Mus musculus Elongation factor 1-delta (Eef1d) (entries 1 to 284 of 568)

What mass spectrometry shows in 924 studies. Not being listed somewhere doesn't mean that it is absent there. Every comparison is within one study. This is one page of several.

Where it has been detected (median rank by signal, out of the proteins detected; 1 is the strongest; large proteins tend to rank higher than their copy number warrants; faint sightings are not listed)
• lung adenocarcinoma cells  #40 of 5500 (1 study)
• MEF cells  #56 of 5100 (1 study)
• RIL-175 cells  #36 of 1900 (1 study)
• pancreatic epithelial cells  #67 of 5400 (1 study)
• Paneth cells (Mus musculus with Salmonella enterica)  #64 of 4600 (1 study)
• spermatocytes  #81 of 7000 (1 study)
• mIMCD-3 cells  #70 of 5100 (2 studies, 50 to 90)
• pancreatic cancer cells  #85 of 7100 (1 study)
• MPC3 cells  #52 of 2500 (1 study)
• Ba/F3 cells  #75 of 4900 (3 studies, 72 to 130)
• Renca cells  #33 of 920 (1 study)
• Paneth cells  #75 of 4600 (1 study)
• peritoneal mast cells  #77 of 4700 (1 study)
• head  #94 of 5800 (1 study)
• CLU177 cells  #84 of 4100 (1 study)
• bEnd.3 cells  #99 of 5300 (2 studies, 97 to 100)
• MutuDC cells  #110 of 6400 (1 study)
• femur  #110 of 6200 (1 study)
• TtT/GF cells  #66 of 2000 (1 study)
• blood progenitor cells  #140 of 8300 (1 study)
• mammary tumor cells  #81 of 2800 (2 studies, 70 to 92)
• Hoxb8 progenitor cells  #110 of 4800 (1 study)
• mini-oocytes  #120 of 6000 (1 study)
• pancreatic beta cells  #85 of 2700 (2 studies, 41 to 130)
• BV-2 cells  #130 of 6000 (5 studies, 71 to 250)
• NCU10K cells  #99 of 3600 (1 study)
• peritoneal exudate cells  #120 of 4700 (1 study)
• Pfa1 embryonic fibroblasts  #76 of 1900 (1 study)
• Pfa1 cells  #110 of 4100 (1 study)
• lymph node T cells  #150 of 7000 (1 study)
• blastocyst  #120 of 4200 (5 studies, 45 to 240)
• immortalized macrophages  #79 of 1900 (1 study)
• embryo  #140 of 5400 (2 studies, 97 to 180)
• embryonic fibroblasts  #130 of 4800 (26 studies, middle half 89 to 260)
• BMA3.1A7 cells  #140 of 5500 (1 study)
• pelvis  #150 of 6100 (1 study)
• tail tendon  #94 of 2300 (1 study)
• forearm bone  #160 of 6400 (1 study)
• pancreas  #160 of 7000 (3 studies, 150 to 310)
• NIH-3T3 cells  #130 of 4100 (10 studies, middle half 90 to 160)
• fetal liver HSPCs  #120 of 3800 (1 study)
• gastruloids  #140 of 5000 (1 study)
• activated B cells  #180 of 7800 (2 studies, 140 to 220)
• spermatogonia  #160 of 5900 (2 studies, 64 to 260)
• marginal zone B cells  #150 of 4900 (1 study)
• retinal progenitor cells  #150 of 4700 (1 study)
• lung fibroblasts  #180 of 7100 (1 study)
• splenic marginal zone B cells  #150 of 4900 (1 study)
• CD8+ T cells  #170 of 6500 (15 studies, middle half 150 to 210)
• 3T3-L1 adipocytes  #120 of 3000 (1 study)
• neural progenitor cells  #110 of 2400 (3 studies, 88 to 210)
• late 2-cell embryo  #160 of 5200 (2 studies, 130 to 190)
• preCFU-E bone marrow progenitors  #150 of 4400 (1 study)
• J774A.1 cells  #170 of 5900 (1 study)
• tenocytes  #180 of 6200 (1 study)
• neural stem cells  #140 of 3600 (4 studies, 110 to 450)
• late 1-cell embryo  #170 of 5200 (2 studies, 130 to 210)
• natural killer cells  #160 of 4600 (2 studies, 150 to 170)
• activated T cells  #110 of 2300 (1 study)
• fibroblasts  #190 of 6400 (2 studies, 85 to 300)
• embryonic cerebral cortex  #190 of 6200 (2 studies, 160 to 220)
• immortalized bone marrow-derived macrophages  #160 of 4400 (5 studies, 130 to 490)
• dorsal root ganglion  #220 of 7900 (3 studies, 160 to 1200)
• T-cell blasts  #160 of 4100 (1 study)
• GT1-7 cells  #150 of 3700 (1 study)
• embryonic stem cells  #180 of 4900 (26 studies, middle half 130 to 250)
• LM3 cells  #190 of 5800 (1 study)
• iKras PDAC cells  #180 of 5100 (1 study)
• small cell lung cancer cells  #190 of 5700 (1 study)
• AML12 cells  #160 of 4100 (3 studies, 62 to 660)
• reticulocytes  #120 of 2000 (1 study)
• C2C12 cells  #220 of 7200 (1 study)
• inhibitory forebrain neurons  #160 of 3800 (1 study)
• bone marrow  #170 of 4400 (4 studies, 120 to 330)
• MII oocytes  #190 of 5200 (3 studies, 140 to 260)
• kidney medullary cells  #180 of 4200 (1 study)
• AML cells  #200 of 5600 (1 study)
• MIN6 cells  #200 of 5600 (2 studies, 180 to 230)
• morula  #130 of 2400 (4 studies, 100 to 230)
• muscle satellite cells  #140 of 2700 (1 study)
• ovary  #230 of 6900 (2 studies, 220 to 230)
• Hepa 1-6 cells  #220 of 6100 (2 studies, 200 to 230)
• intestine  #220 of 6000 (4 studies, 150 to 700)
• spinal cord macrophages  #260 of 8400 (1 study)
• CD4+ T cells  #220 of 6100 (9 studies, middle half 180 to 390)
• cardiac outflow tract  #220 of 6200 (1 study)
• ML-1 cells  #240 of 7000 (1 study)
• posterior presomitic mesoderm  #250 of 7400 (1 study)
• primary hepatocytes  #200 of 4900 (2 studies, 97 to 310)
• osteoclasts  #170 of 3400 (1 study)
• preMegE bone marrow progenitors  #190 of 4200 (1 study)
• cytotoxic T cells  #240 of 6600 (5 studies, 130 to 260)
• renal proximal tubule cells  #130 of 2000 (1 study)
• astrocytes  #240 of 6800 (2 studies)
• somites  #260 of 7500 (1 study)
• round spermatids  #230 of 6100 (2 studies, 190 to 280)
• lens  #170 of 3100 (2 studies, 120 to 210)
• pre-B cells  #160 of 3000 (2 studies, 150 to 180)
• anterior presomitic mesoderm  #260 of 7500 (1 study)
• spleen T cells  #180 of 3300 (1 study)
• neuroblastoma tumor  #280 of 8200 (2 studies, 260 to 290)
• oocytes and preimplantation embryos  #160 of 2600 (1 study)
• cancer-associated fibroblasts  #230 of 5500 (1 study)
• gonadal white adipocytes  #270 of 7600 (1 study)
• pancreatic cancer organoids  #220 of 5100 (1 study)
• induced regulatory T cells  #190 of 3800 (1 study)
• microglia  #240 of 5600 (10 studies, middle half 190 to 320)
• LLC cells  #240 of 5500 (1 study)
• B16 cells  #240 of 5600 (1 study)
• IMG microglial cells  #290 of 7700 (2 studies, 260 to 310)
• calvarial osteoblasts  #230 of 4800 (1 study)
• lung tumor-derived cells  #140 of 1800 (1 study)
• pluripotent stem cells  #280 of 7000 (1 study)
• C2C12 myoblasts  #140 of 1700 (1 study)
• bone marrow pro/pre-B cells  #220 of 4200 (1 study)
• activated splenocytes  #240 of 5000 (1 study)
• full-grown oocytes  #190 of 3200 (2 studies, 150 to 240)
• Neuro-2a cells  #250 of 5200 (4 studies, 130 to 290)
• B16-F10 cells  #300 of 7400 (1 study)
• cultured microglia  #290 of 7000 (1 study)
• pancreatic islets  #260 of 5500 (7 studies, 120 to 520)
• stomach  #310 of 7700 (3 studies, 260 to 460)
• testis  #250 of 5200 (9 studies, middle half 220 to 290)
• mast cells  #290 of 6600 (1 study)
• C2C12 myotubes  #220 of 3700 (4 studies, 130 to 300)
• peritoneal macrophages  #290 of 6800 (1 study)
• cecal submucosal edema  #160 of 2100 (1 study)
• thymus  #320 of 7800 (3 studies, 180 to 360)
• abscess interface (Mus musculus with Staphylococcus aureus)  #170 of 2200 (1 study)
• forebrain excitatory neurons  #250 of 4700 (1 study)
• colonic mucus  #150 of 1500 (1 study)
• paw skin  #310 of 6900 (2 studies, 290 to 340)
• kidney glomerulus  #350 of 8800 (1 study)
• hematopoietic stem cells  #150 of 1500 (3 studies, 140 to 210)
• leukemia stem cells  #290 of 6100 (2 studies, 240 to 350)
• naive CD8+ T cells  #260 of 4700 (2 studies, 220 to 300)
• neocortex  #280 of 5100 (1 study)
• back skin  #230 of 3600 (1 study)
• adipose tissue  #320 of 6500 (1 study)
• RAW264.7 cells  #240 of 3800 (6 studies, 71 to 440)
• kidney abscess (Mus musculus with Staphylococcus aureus)  #180 of 2100 (1 study)
• MC3T3 cells  #87 of 480 (1 study)
• intestinal crypts  #250 of 3800 (2 studies, 77 to 420)
• calvaria  #280 of 4600 (1 study)
• 8-cell embryo  #180 of 1900 (4 studies, 120 to 260)
• pericytes  #300 of 5000 (1 study)
• E0771 cells  #320 of 6000 (1 study)
• granulosa cells  #240 of 3200 (1 study)
• primary myoblasts  #300 of 5000 (2 studies, 240 to 360)
• spleen  #330 of 6100 (13 studies, middle half 260 to 420)
• cochlea  #150 of 1300 (1 study)
• plantaris muscle  #75 of 300 (1 study)
• epididymal white adipose tissue  #300 of 4800 (5 studies, 230 to 820)
• CGR8 cells  #340 of 6000 (1 study)
• colon (Mus musculus with Citrobacter rodentium)  #300 of 4700 (1 study)
• MH22a cells  #350 of 6300 (1 study)
• intestinal organoids  #300 of 4600 (3 studies, 74 to 540)
• colon secretory progenitor cells  #150 of 1100 (1 study)
• oocytes  #200 of 2000 (7 studies, 83 to 500)
• colon crypt stem cells  #180 of 1600 (1 study)
• 4-cell embryo  #190 of 1700 (4 studies, 130 to 260)
• skin fibroblasts  #340 of 5400 (1 study)
• Hoxb8-derived neutrophils  #290 of 3900 (1 study)
• Th2 cells  #390 of 7200 (2 studies, 210 to 570)
• RAW264.7 cells (Mus musculus with Streptococcus suis)  #250 of 2800 (1 study)
• bone marrow monocytes  #300 of 4100 (1 study)
• hematopoietic progenitor cells  #390 of 6600 (1 study)
• reprogrammed hepatocytes  #300 of 3800 (1 study)
• T cells  #340 of 5100 (4 studies, 150 to 670)
• forepaw  #280 of 3500 (1 study)
• glomerular endothelial cells  #300 of 4000 (1 study)
• sublingual gland  #300 of 3900 (1 study)
• prostate  #270 of 3100 (2 studies, 240 to 290)
• KPK cells  #290 of 3700 (1 study)
• podocytes  #360 of 5500 (2 studies, 300 to 430)
• bone marrow-derived macrophages  #300 of 3600 (13 studies, middle half 240 to 340)
• small intestine epithelium  #320 of 4200 (2 studies, 300 to 350)
• large intestine  #420 of 7300 (1 study)
• colon absorptive progenitor cells  #200 of 1600 (1 study)
• germinal vesicle oocytes  #310 of 3800 (2 studies, 240 to 380)
• Hoxb8-derived macrophages  #360 of 5100 (2 studies, 290 to 440)
• hippocampal neurons  #440 of 7300 (2 studies, 260 to 610)
• 1-cell embryo  #230 of 2000 (2 studies, 180 to 280)
• skin  #260 of 2600 (4 studies, 220 to 350)
• seminal vesicle  #120 of 560 (1 study)
• cortical cultures  #270 of 2700 (2 studies, 57 to 480)
• macrophages  #380 of 5500 (2 studies, 350 to 420)
• Y1 cells  #310 of 3400 (1 study)
• lung neutrophils  #340 of 4000 (2 studies, 180 to 500)
• bone marrow-derived macrophages (Mus musculus with Mycobacterium avium)  #250 of 2100 (1 study)
• gonadal adipose tissue  #440 of 6400 (1 study)
• lymph node fibroblastic reticular cells  #290 of 2800 (1 study)
• subcutaneous white adipose tissue  #430 of 6100 (3 studies, 220 to 460)
• proximal colon  #430 of 5900 (1 study)
• glomerulus  #360 of 4200 (5 studies, 190 to 1300)
• distal colon  #440 of 6000 (1 study)
• rectus femoris muscle  #300 of 2700 (1 study)
• intestinal epithelial cells  #490 of 7300 (1 study)
• spleen B cells  #440 of 5900 (2 studies, 400 to 480)
• muscle  #340 of 3500 (3 studies, 310 to 440)
• colon enterocytes  #230 of 1500 (1 study)
• spinal cord stem cell cultures  #410 of 4900 (1 study)
• submandibular gland  #360 of 3900 (1 study)
• colon  #340 of 3400 (11 studies, middle half 210 to 450)
• type II pneumocytes  #240 of 1600 (1 study)
• soleus muscle  #350 of 3500 (8 studies, middle half 340 to 410)
• left ventricle  #420 of 4700 (6 studies, 310 to 630)
• 2-cell embryo  #260 of 1800 (2 studies, 260 to 270)
• lung  #430 of 5000 (22 studies, middle half 310 to 760)
• quadriceps muscle  #340 of 3100 (3 studies, 170 to 490)
• hippocampal CA pyramidal cell layer  #380 of 3800 (1 study)
• PMJ2-R cells  #120 of 370 (1 study)
• liver  #420 of 4500 (97 studies, middle half 300 to 570)
• cardiac endothelial cells  #290 of 2100 (1 study)
• Th17 cells  #440 of 4600 (2 studies, 110 to 760)
• colon tuft cells  #190 of 830 (1 study)
• sciatic nerve  #520 of 6400 (5 studies, 220 to 740)
• γδT17 cells  #510 of 6100 (1 study)
• right ventricle  #450 of 4800 (4 studies, 310 to 640)
• preosteoclasts  #500 of 5600 (1 study)
• splenic red pulp macrophages  #540 of 6400 (1 study)
• brainstem  #470 of 5000 (2 studies, 430 to 520)
• bone marrow-derived dendritic cells  #360 of 2900 (2 studies, 360 to 370)
• hepatocytes  #420 of 3900 (5 studies, 37 to 970)
• activated CD4+ T cells  #460 of 4600 (2 studies, 430 to 490)
• skeletal muscle  #390 of 3200 (16 studies, middle half 290 to 530)
• B cells  #530 of 6000 (3 studies, 350 to 1000)
• metaphase II oocytes  #280 of 1600 (1 study)
• Hoxb8-FL cells  #360 of 2600 (1 study)
• jejunum  #480 of 4500 (4 studies, 210 to 800)
• embryo head  #620 of 7400 (1 study)
• liver endothelial cells  #460 of 4100 (1 study)
• mesangial cells  #430 of 3500 (1 study)
• muscle stem cells  #560 of 5900 (2 studies, 360 to 760)
• splenic CD4+ T cells  #300 of 1700 (1 study)
• aorta  #440 of 3600 (5 studies, 390 to 610)
• gastrocnemius muscle  #380 of 2700 (7 studies, 220 to 620)
• cortical cultures (Mus musculus with Human alphaherpesvirus 1)  #470 of 4100 (1 study)
• cecum  #480 of 4200 (1 study)
• bone marrow-derived dendritic cells (Mus musculus with Murine coronavirus)  #380 of 2600 (1 study)
• bone marrow neutrophils  #460 of 3700 (4 studies, 240 to 600)
• cortical neurons  #520 of 4900 (9 studies, middle half 500 to 610)
• dentate gyrus granule cell layer  #460 of 3700 (1 study)
• cortico-hippocampal neurons  #470 of 3800 (1 study)
• midbrain  #540 of 5100 (1 study)
• extensor digitorum longus muscle  #440 of 3400 (2 studies, 350 to 540)
• forebrain  #520 of 4700 (2 studies, 490 to 560)
• glomeruli  #760 of 9700 (1 study)
• thoracic aorta  #520 of 4400 (2 studies, 310 to 730)
• suprachiasmatic nucleus  #300 of 1500 (1 study)
• middle cerebral artery  #260 of 1100 (1 study)
• humerus  #130 of 240 (1 study)
• pulmonary artery smooth muscle cells  #380 of 2200 (1 study)
• diaphragm  #640 of 6100 (1 study)
• cortical GFP-negative cells  #520 of 3900 (2 studies, 260 to 780)
• heart  #490 of 3400 (36 studies, middle half 400 to 610)
• blood basophils  #510 of 3700 (1 study)
• spinal cord  #480 of 3300 (6 studies, 150 to 1200)
• lung tumor  #590 of 5000 (2 studies, 550 to 640)
• KP-1 cells  #510 of 3600 (1 study)
• cerebral microvessels  #410 of 2300 (1 study)
• saliva  #440 of 2700 (1 study)
• lens fiber cells  #410 of 2300 (1 study)
• CT26 cells  #400 of 2100 (1 study)
• intestinal dendritic cells  #210 of 580 (1 study)
• muscle-tendon junction  #520 of 3400 (1 study)
• triceps brachii muscle  #400 of 2000 (1 study)
• cortical thymic epithelial cells  #500 of 2900 (1 study)
• left atrium  #680 of 5300 (2 studies, 340 to 1000)
• right atrium  #710 of 5500 (2 studies, 390 to 1000)
• NSC-34 cells  #770 of 6300 (1 study)
• Purkinje cells  #500 of 2600 (1 study)
• lacrimal gland  #380 of 1500 (1 study)
• ileum  #390 of 1600 (3 studies, 200 to 450)
• embryonic heart ventricle  #220 of 500 (1 study)
• cerebellum  #590 of 3500 (12 studies, middle half 450 to 760)
• myeloid-derived suppressor cells  #180 of 340 (1 study)
• bronchoalveolar lavage fluid  #430 of 1900 (2 studies, 400 to 460)
• hippocampal slice culture  #420 of 1800 (1 study)
• bone marrow inflammatory monocytes  #820 of 6700 (1 study)
• visceral adipose tissue  #800 of 6300 (2 studies, 160 to 1400)
• kidney  #680 of 4600 (26 studies, middle half 500 to 950)
• cortical neurons (Mus musculus with West Nile virus)  #710 of 4800 (1 study)
• lung endothelial cells  #310 of 900 (1 study)